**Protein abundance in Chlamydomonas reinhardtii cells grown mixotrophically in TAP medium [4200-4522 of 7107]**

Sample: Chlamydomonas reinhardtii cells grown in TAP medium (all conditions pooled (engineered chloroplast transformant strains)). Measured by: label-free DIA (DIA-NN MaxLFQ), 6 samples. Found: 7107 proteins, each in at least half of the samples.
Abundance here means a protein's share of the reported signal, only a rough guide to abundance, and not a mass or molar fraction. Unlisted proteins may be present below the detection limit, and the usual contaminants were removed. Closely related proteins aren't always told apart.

CHLRE_03g168650v5 (RNA polymerase II-associated protein 1 C-terminal domain-containing protein): 10 ppm; CHLRE_09g390801v5 (Radical SAM core domain-containing protein): 10 ppm; CHLRE_06g309300v5 (rRNA adenine N(6)-methyltransferase): 10 ppm; CHLRE_01g028450v5 (Radical SAM core domain-containing protein): 10 ppm; CHLRE_06g280500v5 (protein-serine/threonine phosphatase): 10 ppm; CHLRE_05g235550v5 (Uncharacterized protein): 10 ppm; CHLRE_01g028423v5 (Aromatic-L-amino-acid decarboxylase): 10 ppm; CHLRE_10g425200v5 (Prenylcysteine lyase domain-containing protein): 10 ppm; CHLRE_13g604300v5 (Uncharacterized protein): 10 ppm; CHLRE_14g618300v5 (Uncharacterized protein): 10 ppm; CHLRE_03g146687v5 (AMMECR1 domain-containing protein): 10 ppm; CHLRE_02g107850v5 (Uncharacterized protein): 10 ppm; CHLRE_13g606750v5 (DNA 3'-5' helicase): 10 ppm; CHLRE_17g702800v5 (Uncharacterized protein): 10 ppm; CHLRE_06g308350v5 (Serine/threonine-protein phosphatase): 9.9 ppm; CHLRE_11g467779v5 (beta-N-acetylhexosaminidase): 9.9 ppm; CHLRE_13g603176v5 (Flavin-containing monooxygenase): 9.9 ppm; CHLRE_09g395400v5 (Uncharacterized protein): 9.9 ppm; CHLRE_06g304100v5 (Adenylyl cyclase-associated protein): 9.9 ppm; CHLRE_03g199100v5 (ARID domain-containing protein): 9.9 ppm.
CHLRE_10g445600v5 (Bms1-type G domain-containing protein): 9.9 ppm; CHLRE_04g217952v5 (C2HC/C3H-type domain-containing protein): 9.9 ppm; CHLRE_06g278150v5 (Uncharacterized protein): 9.9 ppm; CHLRE_03g183600v5 (Uncharacterized protein): 9.9 ppm; CHLRE_12g543850v5 (Mediator complex subunit Med12 domain-containing protein): 9.9 ppm; CHLRE_08g375801v5 (Uncharacterized protein): 9.9 ppm; CHLRE_10g455650v5 (homocysteine S-methyltransferase): 9.9 ppm; CHLRE_06g271850v5 (ABC transporter domain-containing protein): 9.9 ppm; CHLRE_03g202000v5 (Kinesin motor domain-containing protein): 9.9 ppm; CHLRE_10g452200v5 (Virilizer N-terminal domain-containing protein): 9.9 ppm; CHLRE_16g676421v5 (CCT domain-containing protein): 9.9 ppm; CHLRE_06g283034v5 (AB hydrolase-1 domain-containing protein): 9.9 ppm; CHLRE_06g257100v5 (Right handed beta helix domain-containing protein): 9.9 ppm; CHLRE_10g431950v5 (Protein kinase domain-containing protein): 9.8 ppm; CHLRE_08g377900v5 (Uncharacterized protein): 9.8 ppm; CHLRE_16g653550v5 (Flagellar associated protein): 9.8 ppm; CHLRE_06g278261v5 (Uncharacterized protein): 9.8 ppm; CHLRE_17g713051v5 (J domain-containing protein): 9.8 ppm; CHLRE_16g648550v5 (Histone H4): 9.8 ppm; CHLRE_12g503400v5 (Pre-mRNA-splicing factor 38): 9.8 ppm.
CHLRE_13g589250v5 (DUF155 domain-containing protein): 9.8 ppm; CHLRE_11g480650v5 (Uncharacterized protein): 9.8 ppm; CHLRE_16g695800v5 (CBM20 domain-containing protein): 9.8 ppm; CHLRE_12g499100v5 (GRIP domain-containing protein): 9.8 ppm; CHLRE_10g426250v5 (Pre-rRNA-processing protein TSR2): 9.8 ppm; CHLRE_10g427000v5 (Uncharacterized protein): 9.8 ppm; CHLRE_12g543902v5 (glycerol kinase): 9.8 ppm; CHLRE_16g690095v5 (EGF-like domain-containing protein): 9.8 ppm; CHLRE_02g115650v5 (fructose-bisphosphate aldolase): 9.7 ppm; CHLRE_03g201750v5 (Uncharacterized protein): 9.7 ppm; CHLRE_11g467553v5 (Elongation factor Tu, chloroplastic): 9.7 ppm; CHLRE_06g279700v5 (G8 domain-containing protein): 9.7 ppm; CHLRE_14g610900v5 (Uncharacterized protein): 9.7 ppm; CHLRE_06g263150v5 (PPM-type phosphatase domain-containing protein): 9.7 ppm; CHLRE_09g401182v5 (AAA+ ATPase domain-containing protein): 9.7 ppm; CHLRE_06g283500v5 (Up-regulated during septation protein 1 domain-containing protein): 9.7 ppm; CHLRE_09g390319v5 (SEC7 domain-containing protein): 9.7 ppm; CHLREDRAFT_206018 (Pescadillo homolog): 9.7 ppm; CHLRE_10g462750v5 (Elongator complex protein 2): 9.7 ppm; CHLRE_02g111650v5 (SPX domain-containing protein): 9.7 ppm.
CHLRE_07g325450v5 (Steroid 5-alpha reductase C-terminal domain-containing protein): 9.7 ppm; CHLRE_06g290250v5 (Uncharacterized protein): 9.7 ppm; CHLRE_01g003487v5 (BUD13 homolog): 9.7 ppm; CHLRE_01g016950v5 (Protein farnesyltransferase/geranylgeranyltransferase type-1 subunit alpha): 9.7 ppm; CHLRE_08g385450v5 (Uncharacterized protein): 9.7 ppm; CHLRE_16g679950v5 (AAA+ ATPase domain-containing protein): 9.7 ppm; CHLRE_06g269200v5 (Guanylate cyclase domain-containing protein): 9.7 ppm; CHLRE_02g074100v5 (Uncharacterized protein): 9.7 ppm; CHLRE_02g141606v5 (Dynein axonemal heavy chain 7): 9.7 ppm; CHLRE_12g555650v5 (Nucleotide-diphospho-sugar transferase domain-containing protein): 9.7 ppm; CHLRE_02g142700v5 (RING-type domain-containing protein): 9.7 ppm; CHLRE_09g405200v5 (Uncharacterized protein): 9.6 ppm; CHLRE_03g168050v5 (Bromo domain-containing protein): 9.6 ppm; CHLRE_17g747347v5 (G domain-containing protein): 9.6 ppm; CHLRE_13g568800v5 (Mitochondrial NADH:ubiquinone oxidoreductase 18 kDa subunit): 9.6 ppm; CHLRE_16g680100v5 (RNA methyltransferase): 9.6 ppm; CHLRE_06g282150v5 (molybdopterin molybdotransferase): 9.6 ppm; CHLRE_10g440750v5 (DNA topoisomerase 2): 9.6 ppm; CHLRE_09g409550v5 (Uncharacterized protein): 9.6 ppm; CHLRE_01g048250v5 (Spindle assembly abnormal protein 6 N-terminal domain-containing protein): 9.6 ppm.
CHLRE_03g195450v5 (Uncharacterized protein): 9.6 ppm; CHLRE_04g217914v5 (Uncharacterized protein): 9.6 ppm; CHLRE_11g467607v5 (Protein kinase domain-containing protein): 9.6 ppm; CHLRE_17g718350v5 (Signal recognition particle receptor subunit beta): 9.6 ppm; CHLRE_02g113626v5 (SGNH hydrolase-type esterase domain-containing protein): 9.6 ppm; CHLRE_11g469350v5 (Tubulin--tyrosine ligase-like protein 5): 9.5 ppm; CHLRE_17g746247v5 ([Histone H3]-lysine(27) N-trimethyltransferase): 9.5 ppm; CHLRE_03g172150v5 (SEC7 domain-containing protein): 9.5 ppm; CHLRE_01g014300v5 (Uncharacterized protein): 9.5 ppm; CHLRE_06g255950v5 (Uncharacterized protein): 9.5 ppm; CHLRE_01g049550v5 (RanBD1 domain-containing protein): 9.5 ppm; CHLRE_04g232202v5 (Pherophorin domain-containing protein): 9.5 ppm; CHLRE_01g070932v5 (SBP-type domain-containing protein): 9.5 ppm; CHLRE_11g467678v5 (Guanylate cyclase): 9.5 ppm; CHLRE_01g013300v5 (Protease Do-like PDZ domain-containing protein): 9.5 ppm; CHLRE_06g309150v5 (U1-type domain-containing protein): 9.5 ppm; CHLRE_06g280800v5 (Tetratricopeptide SHNi-TPR domain-containing protein): 9.5 ppm; CHLRE_06g291900v5 (Phosducin thioredoxin-like domain-containing protein): 9.5 ppm; CHLRE_10g449950v5 (Uncharacterized protein): 9.4 ppm; CHLRE_09g389949v5 (Protein tyrosine phosphatase): 9.4 ppm.
CHLRE_16g681126v5 (Uncharacterized protein): 9.4 ppm; CHLRE_04g217904v5 (Uncharacterized protein): 9.4 ppm; CHLRE_17g729400v5 (Guanylate cyclase domain-containing protein): 9.4 ppm; CHLRE_12g519700v5 (EngB-type G domain-containing protein): 9.4 ppm; CHLRE_15g634600v5 (Uncharacterized protein): 9.4 ppm; CrMRP2 (Putative ABC transporter): 9.4 ppm; CHLRE_09g415200v5 (MI domain-containing protein): 9.4 ppm; CHLRE_08g376150v5 (Diphthamide biosynthesis protein 2): 9.4 ppm; CHLRE_15g639550v5 (Uncharacterized protein): 9.4 ppm; CHLRE_14g618400v5 (ABC transporter domain-containing protein): 9.4 ppm; CHLRE_06g308650v5 (Uncharacterized protein): 9.4 ppm; CHLRE_07g336300v5 (Uncharacterized protein): 9.4 ppm; CHLRE_12g499600v5 (Aminotransferase class V domain-containing protein): 9.4 ppm; CHLRE_06g280227v5 (Uncharacterized protein): 9.4 ppm; CHLRE_06g278245v5 (Rieske domain-containing protein): 9.4 ppm; CHLRE_16g683350v5 (HotDog ACOT-type domain-containing protein): 9.4 ppm; CHLRE_10g439650v5 (Conserved oligomeric Golgi complex subunit 8): 9.3 ppm; CHLRE_01g063267v5 (Bystin): 9.3 ppm; MSRB1 (Peptide-methionine (R)-S-oxide reductase): 9.3 ppm; CHLRE_10g443050v5 (Fe2OG dioxygenase domain-containing protein): 9.3 ppm.
CHLRE_17g741150v5 (Disease resistance R13L4/SHOC-2-like LRR domain-containing protein): 9.3 ppm; CHLRE_02g143547v5 (UBX domain-containing protein): 9.3 ppm; CHLRE_09g386875v5 (Myb-like domain-containing protein): 9.3 ppm; CHLRE_03g196050v5 (B9 domain-containing protein 2): 9.3 ppm; CHLRE_03g190250v5 (Peptidase S8/S53 domain-containing protein): 9.3 ppm; CHLRE_02g146000v5 (Uncharacterized protein): 9.3 ppm; CHLRE_03g184700v5 (Peptidase C14 caspase domain-containing protein): 9.3 ppm; CHLRE_04g217050v5 (RING-type domain-containing protein): 9.3 ppm; CHLRE_01g048850v5 (ARID domain-containing protein): 9.3 ppm; CHLRE_12g544600v5 (Uncharacterized protein): 9.2 ppm; CHLRE_17g700133v5 (Aurora kinase): 9.2 ppm; CHLRE_05g234500v5 (Uncharacterized protein): 9.2 ppm; CHLRE_09g406550v5 (Inositol-pentakisphosphate 2-kinase): 9.2 ppm; CHLRE_12g541600v5 (Ysc84 actin-binding domain-containing protein): 9.2 ppm; CHLRE_02g111350v5 (Uncharacterized protein): 9.2 ppm; CHLRE_03g193900v5 (HMG box domain-containing protein): 9.2 ppm; CHLRE_12g531400v5 (Nephrocystin-4): 9.2 ppm; CHLRE_01g027500v5 (B30.2/SPRY domain-containing protein): 9.2 ppm; CHLRE_17g726250v5 (Uncharacterized protein): 9.2 ppm, seen in 5 of 6; CHLRE_17g728600v5 (Flagellar associated protein): 9.2 ppm.
CHLRE_02g073500v5 (Flagellar associated protein): 9.2 ppm; CHLRE_09g391801v5 (Peptidase M43 pregnancy-associated plasma-A domain-containing protein): 9.2 ppm; CHLRE_01g051750v5 (WW domain-containing protein): 9.2 ppm; CHLRE_08g367200v5 (Uncharacterized protein): 9.2 ppm; CHLRE_07g330750v5 (Pherophorin domain-containing protein): 9.2 ppm; CHLRE_17g722250v5 (UPF0020 domain-containing protein): 9.2 ppm; CHLRE_04g230732v5 (Sulfotransferase): 9.2 ppm; CHLRE_12g505950v5 (Mitochondrial import inner membrane translocase subunit TIM50): 9.2 ppm; CHLRE_02g081176v5 (tRNA/rRNA methyltransferase SpoU type domain-containing protein): 9.2 ppm; CHLRE_07g353700v5 (Uncharacterized protein): 9.2 ppm; CHLRE_11g468359v5 (Pherophorin domain-containing protein): 9.2 ppm; CHLRE_03g186450v5 (SET domain-containing protein): 9.2 ppm; CHLRE_09g408500v5 (2-(3-amino-3-carboxypropyl)histidine synthase subunit 1): 9.2 ppm; CHLRE_17g726200v5 (Uncharacterized protein): 9.1 ppm; CHLRE_06g278950v5 (Uncharacterized protein): 9.1 ppm; CHLRE_03g208100v5 (Ribonuclease II/R domain-containing protein): 9.1 ppm; CHLRE_17g728650v5 (Uncharacterized protein): 9.1 ppm; CHLRE_05g231000v5 (Uncharacterized protein): 9.1 ppm; CCDC40 (Coiled-coil domain-containing protein 40 homolog): 9.1 ppm; CHLRE_03g175250v5 (Squalene synthase): 9.1 ppm.
CHLRE_07g350900v5 (RING-type domain-containing protein): 9.1 ppm; CHLRE_06g282850v5 (Uncharacterized protein): 9.1 ppm; CHLRE_03g200095v5 (Uncharacterized protein): 9.1 ppm; CHLRE_12g548250v5 (FHA domain-containing protein): 9.1 ppm; CHLRE_07g328700v5 (Uncharacterized protein): 9.1 ppm; CHLRE_06g259800v5 (MI domain-containing protein): 9.1 ppm; CHLRE_11g480800v5 (PIN domain-containing protein): 9.1 ppm; CHLRE_02g084150v5 (Uncharacterized protein): 9.1 ppm; CHLRE_12g504150v5 (Scaffold protein Nfu/NifU N-terminal domain-containing protein): 9.1 ppm; CHLRE_02g095400v5 (Brix domain-containing protein): 9.1 ppm; CHLRE_06g271950v5 (Uncharacterized protein): 9.1 ppm; CHLRE_03g200600v5 (Kinesin motor domain-containing protein): 9.1 ppm; CHLRE_09g406400v5 (HMA domain-containing protein): 9.1 ppm; CHLRE_16g666400v5 (Uncharacterized protein): 9.1 ppm; CHLRE_17g705550v5 (THO complex subunit 5): 9.1 ppm; CHLRE_07g357157v5 (Cytochrome P450): 9 ppm; CHLRE_17g731100v5 (Uncharacterized protein): 9 ppm; CHLRE_07g338300v5 (Fibronectin type-III domain-containing protein): 9 ppm; NAT3 (N-terminal acetyltransferase): 9 ppm; CHLRE_02g095137v5 (4Fe-4S ferredoxin-type domain-containing protein): 9 ppm.
CHLRE_07g342200v5 (Uncharacterized protein): 9 ppm; FLS1 (CDK-like kinase): 9 ppm; CHLRE_02g104950v5 (Uncharacterized protein): 9 ppm; CHLRE_06g284450v5 (FCP1 homology domain-containing protein): 9 ppm; CHLRE_03g197900v5 (Ufm1-specific protease): 9 ppm; CHLRE_08g378100v5 (Ribonuclease H2 subunit C): 9 ppm; CHLRE_03g205750v5 (C-CAP/cofactor C-like domain-containing protein): 9 ppm; CHLRE_15g642050v5 (DUF2428 domain-containing protein): 9 ppm; CHLRE_05g238100v5 (Protein kinase domain-containing protein): 9 ppm; CHLRE_09g399326v5 (Mitochondrial carrier protein): 9 ppm; CHLRE_07g315150v5 (Uncharacterized protein): 9 ppm; CHLRE_16g677350v5 (Uncharacterized protein): 9 ppm; CHLRE_13g571300v5 (ACT domain-containing protein): 9 ppm; CHLRE_02g119450v5 (O-fucosyltransferase family protein): 9 ppm; CHLRE_16g680588v5 (BZIP domain-containing protein): 9 ppm; CHLRE_16g678808v5 (Uncharacterized protein): 8.9 ppm; CHLRE_01g009250v5 (DNA topoisomerase 2): 8.9 ppm; CHLRE_12g512550v5 (Uncharacterized protein): 8.9 ppm; CHLRE_17g741800v5 (Uncharacterized protein): 8.9 ppm; CHLRE_06g254850v5 (C2 domain-containing protein): 8.9 ppm.
CHLRE_13g565900v5 (Enhancer of polycomb-like N-terminal domain-containing protein): 8.9 ppm; CHLRE_06g262650v5 (RAP domain-containing protein): 8.9 ppm; CHLRE_12g487200v5 (Angio-associated migratory cell protein): 8.9 ppm; CHLRE_13g589150v5 (Flagellar associated protein): 8.9 ppm; CHLRE_07g349950v5 (TATA box binding protein associated factor (TAF) histone-like fold domain-containing protein): 8.9 ppm; CHLRE_07g327900v5 (Uncharacterized protein): 8.9 ppm; CHLRE_09g399912v5 (ERD4-related membrane protein): 8.9 ppm; CHLRE_02g107100v5 (Uncharacterized protein): 8.9 ppm; CHLRE_03g176800v5 (Folylpolyglutamate synthase): 8.9 ppm; CHLRE_06g264500v5 (RRM domain-containing protein): 8.9 ppm; CHLRE_03g149300v5 (Threonylcarbamoyladenosine tRNA methylthiotransferase): 8.8 ppm; CHLRE_03g211745v5 (Uncharacterized protein): 8.8 ppm; CHLRE_16g684100v5 (Non-specific serine/threonine protein kinase): 8.8 ppm; CHLRE_16g672041v5 (tRNA (guanine(37)-N1)-methyltransferase): 8.8 ppm; CHLRE_01g026300v5 (Uncharacterized protein): 8.8 ppm; CHLRE_06g278172v5 (R-SNARE protein, VAMP71-family): 8.8 ppm; CHLRE_02g105150v5 (Arginine decarboxylase): 8.8 ppm; CHLRE_02g107350v5 (AAA+ ATPase domain-containing protein): 8.8 ppm; CHLRE_01g013800v5 (CCHC-type domain-containing protein): 8.8 ppm; CHLRE_01g048100v5 (Uncharacterized protein): 8.8 ppm.
CHLRE_04g216000v5 (Flagellar associated protein): 8.8 ppm; CHLRE_09g394769v5 (Tubulin--tyrosine ligase-like protein 5): 8.8 ppm, seen in 5 of 6; CHLRE_16g684155v5 (Sister chromatid cohesion protein DCC1): 8.8 ppm; CHLRE_03g143807v5 (Uncharacterized protein): 8.8 ppm; CHLRE_09g410200v5 (Uncharacterized protein): 8.8 ppm; CHLRE_07g350350v5 (Uncharacterized protein): 8.8 ppm; CHLRE_05g239151v5 (Uncharacterized protein): 8.8 ppm; CHLRE_01g052450v5 (Uncharacterized protein): 8.7 ppm; CHLRE_01g010450v5 (WW domain-containing protein): 8.7 ppm; CHLRE_07g325762v5 (ATPase AAA-type core domain-containing protein): 8.7 ppm; CHLRE_08g379200v5 (Uncharacterized protein): 8.7 ppm; CHLRE_14g610501v5 (Uncharacterized protein): 8.7 ppm; CHLRE_07g337150v5 (AAA+ ATPase domain-containing protein): 8.7 ppm; CHLRE_14g623850v5 (Protein kinase domain-containing protein): 8.7 ppm; CHLRE_03g165215v5 (Ubiquitin-like modifier-activating enzyme ATG7): 8.7 ppm; CHLRE_03g152800v5 (AB hydrolase-1 domain-containing protein): 8.7 ppm; CHLRE_10g443750v5 (Flagellar associated protein): 8.7 ppm; CHLRE_03g167450v5 (Fe2OG dioxygenase domain-containing protein): 8.7 ppm; CHLRE_02g108200v5 (Uncharacterized protein): 8.7 ppm; CHLRE_12g550900v5 (SSD domain-containing protein): 8.7 ppm.
CHLRE_09g393728v5 (SET domain-containing protein): 8.7 ppm; CHLRE_02g095750v5 (FAD-binding domain-containing protein): 8.7 ppm; CHLRE_02g117813v5 (Protein kinase domain-containing protein): 8.7 ppm; CHLRE_17g698365v5 (Flagellar-associated protein 172): 8.7 ppm; CHLRE_13g567750v5 (Pre-mRNA-splicing factor 18): 8.7 ppm; CHLRE_01g037650v5 (Uncharacterized protein): 8.7 ppm; CHLRE_06g261850v5 (Uncharacterized protein): 8.7 ppm; CHLRE_08g363450v5 (SAP domain-containing protein): 8.7 ppm; CHLRE_16g675300v5 (Major facilitator superfamily (MFS) profile domain-containing protein): 8.7 ppm; CHLRE_02g090150v5 (Pantoate--beta-alanine ligase): 8.7 ppm; CHLRE_12g514250v5 ([Histone H3]-trimethyl-L-lysine(4) demethylase): 8.6 ppm; CHLRE_08g385600v5 (Uncharacterized protein): 8.6 ppm; CHLRE_17g738500v5 (HAUS augmin-like complex subunit 6 N-terminal domain-containing protein): 8.6 ppm; Cds1 (ATP-binding cassette half-transporter cadmium sensitive 1): 8.6 ppm; CHLRE_01g048400v5 (Cilium assembly protein DZIP1 N-terminal domain-containing protein): 8.6 ppm; CHLRE_16g669400v5 (Uncharacterized protein): 8.6 ppm; CHLRE_02g116850v5 (SET domain-containing protein): 8.6 ppm; CHLRE_02g078700v5 (JmjC domain-containing protein): 8.6 ppm; CHLRE_08g375650v5 (Cns1/TTC4 wheel domain-containing protein): 8.6 ppm; CHLRE_09g406800v5 (Signal peptidase complex catalytic subunit SEC11): 8.6 ppm.
CHLRE_07g321050v5 (Asparagine synthetase domain-containing protein): 8.6 ppm; CHLRE_09g394584v5 (Ribosomal RNA small subunit methyltransferase G): 8.6 ppm; CHLRE_02g078750v5 (Uncharacterized protein): 8.5 ppm; rpoA (DNA-directed RNA polymerase subunit alpha): 8.5 ppm; CHLRE_03g206750v5 (Uncharacterized protein): 8.5 ppm; CHLRE_06g293750v5 (C3H1-type domain-containing protein): 8.5 ppm; CHLRE_02g108350v5 (Uncharacterized protein): 8.5 ppm; CHLRE_16g677700v5 (Nucleoporin NSP1-like C-terminal domain-containing protein): 8.5 ppm; CHLRE_07g314100v5 (Ribosomal protein L1): 8.5 ppm; BOP5 (Dynein axonemal intermediate chain 4): 8.5 ppm; CHLRE_12g520400v5 (Large ribosomal subunit protein uL4m): 8.5 ppm; CHLRE_06g286600v5 (Deubiquitinating enzyme MINDY-3/4 conserved domain-containing protein): 8.5 ppm; CHLRE_05g245701v5 (Flagellar associated protein): 8.5 ppm; CHLRE_09g395500v5 (TOG domain-containing protein): 8.5 ppm; CHLRE_12g547250v5 (Uncharacterized protein): 8.5 ppm; CHLRE_01g008850v5 (Protein transport protein sec16): 8.5 ppm; CHLRE_10g459550v5 (B9 domain-containing protein 2): 8.5 ppm; CHLRE_16g660100v5 (FHA domain-containing protein): 8.5 ppm; CHLRE_02g084200v5 (Flagellar associated protein): 8.5 ppm; CHLRE_07g315550v5 (Uncharacterized protein): 8.5 ppm.
CHLRE_16g671750v5 (Prefoldin subunit 4): 8.5 ppm; CHLRE_06g278250v5 (Flagellar associated protein): 8.5 ppm; CHLRE_12g555150v5 (Putative NADH:ubiquinone oxidoreductase 17.8 kDa subunit): 8.5 ppm; CHLRE_13g563300v5 (receptor protein serine/threonine kinase): 8.5 ppm; CHLRE_09g401750v5 (TauD/TfdA-like domain-containing protein): 8.5 ppm; CHLRE_07g345900v5 (Uncharacterized protein): 8.5 ppm; CHLRE_07g327250v5 (Endonuclease/exonuclease/phosphatase domain-containing protein): 8.5 ppm; CHLRE_01g019600v5 (Plastid lipid-associated protein/fibrillin conserved domain-containing protein): 8.4 ppm; CHLRE_12g492750v5 (CBM20 domain-containing protein): 8.4 ppm; CHLRE_12g510034v5 (Uncharacterized protein): 8.4 ppm; CHLRE_13g572050v5 (Uncharacterized protein): 8.4 ppm; CHLRE_17g724850v5 (Glutamate-rich WD repeat-containing protein 1): 8.4 ppm; CHLRE_10g423850v5 (SRCR domain-containing protein): 8.4 ppm; CHLRE_04g224002v5 (Fe2OG dioxygenase domain-containing protein): 8.4 ppm; CHLRE_04g226800v5 (CBM20 domain-containing protein): 8.4 ppm; CHLRE_17g742700v5 (SET domain-containing protein): 8.4 ppm; CHLRE_04g215950v5 (Uncharacterized protein): 8.4 ppm; CHLRE_06g274450v5 (SET domain-containing protein): 8.4 ppm; CHLRE_16g671450v5 (FAD dependent oxidoreductase domain-containing protein): 8.4 ppm; CHLRE_12g487600v5 (Cleavage and polyadenylation specificity factor subunit 2): 8.4 ppm.
CHLRE_03g161100v5 (Importin N-terminal domain-containing protein): 8.4 ppm; CHLRE_10g447900v5 (Flagellar associated protein): 8.4 ppm, seen in 5 of 6; RSP8 (Radial spike protein 8): 8.4 ppm; CHLRE_09g390949v5 (Uncharacterized protein): 8.4 ppm; CHLRE_03g182900v5 (Uncharacterized protein): 8.4 ppm; CHLRE_07g316900v5 (Uncharacterized protein): 8.4 ppm; CHLRE_10g426900v5 (Uncharacterized protein): 8.4 ppm; CHLRE_09g389900v5 (K Homology domain-containing protein): 8.4 ppm; CHLRE_15g635700v5 (Protein kinase domain-containing protein): 8.4 ppm; CHLRE_01g040100v5 (R3H-associated N-terminal domain-containing protein): 8.4 ppm; CHLRE_12g499950v5 (DUF676 domain-containing protein): 8.3 ppm; CHLRE_06g277200v5 (Dethiobiotin synthase): 8.3 ppm; CHLRE_16g680650v5 (Uncharacterized protein): 8.3 ppm; CHLRE_05g234647v5 (HD/PDEase domain-containing protein): 8.3 ppm; CHLRE_13g581550v5 (tRNA(His) guanylyltransferase): 8.3 ppm; TBCCd1 (Tubulin binding cofactor C domain-containing protein 1): 8.3 ppm; CHLRE_11g467758v5 (Peroxisomal membrane protein PEX16): 8.3 ppm; CHLRE_14g609030v5 (CN hydrolase domain-containing protein): 8.3 ppm; CHLRE_01g026200v5 (Pentacotripeptide-repeat region of PRORP domain-containing protein): 8.3 ppm; CHLRE_16g685200v5 (RRM domain-containing protein): 8.3 ppm.
CHLRE_12g547651v5 (Uncharacterized protein): 8.3 ppm; CHLRE_10g458050v5 (Uncharacterized protein): 8.3 ppm; CHLRE_16g654050v5 (Uncharacterized protein): 8.3 ppm.